## pid-2 Protein pid-2, Caenorhabditis elegans

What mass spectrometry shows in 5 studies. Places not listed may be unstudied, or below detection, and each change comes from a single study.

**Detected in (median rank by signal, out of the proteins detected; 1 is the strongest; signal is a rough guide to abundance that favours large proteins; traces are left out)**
* whole animal | rank 3000 of 6000 (1 study)
* young adult | rank 3400 of 5400 (1 study)

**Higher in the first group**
* whole L1 larvae of Caenorhabditis elegans; lin-52(n771) mutant vs wild type, both mock-treated: 30x (n=5)

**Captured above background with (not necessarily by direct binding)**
* TurboID proximity-labelling pull-downs from adult Caenorhabditis elegans; TurboID::PRG-1 pull-down vs TurboID::PIE-1 3'UTR control: 15x (n=3)
* anti-Myc pull-downs from Caenorhabditis elegans animals; Myc-tagged PID-4 pull-down vs wild-type untagged control pull-down: 100x (n=4)